## Catabolite control protein A (ccpA), Staphylococcus aureus

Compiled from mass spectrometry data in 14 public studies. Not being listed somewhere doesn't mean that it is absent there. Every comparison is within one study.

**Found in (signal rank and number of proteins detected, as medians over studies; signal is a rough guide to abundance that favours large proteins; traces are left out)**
- cultured cells: #170 of 1200 (14 studies, middle half 130 to 200)

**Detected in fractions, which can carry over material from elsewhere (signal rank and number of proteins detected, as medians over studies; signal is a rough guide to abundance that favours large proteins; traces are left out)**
- cultured cells, culture medium: #280 of 1400 (1 study)

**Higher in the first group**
- cells of Staphylococcus aureus USA300 LAC grown in TSB | 16 h vs 3 h of growth | 1.7× (n=4)
- Staphylococcus aureus JE2 (MRSA) cultures grown on agar | growth on bovine serum vs growth on BHI | 1.6× (n=5)
- Staphylococcus aureus JE2 (MRSA) cultures grown on agar | growth in milk vs growth on BHI | 1.6× (n=5)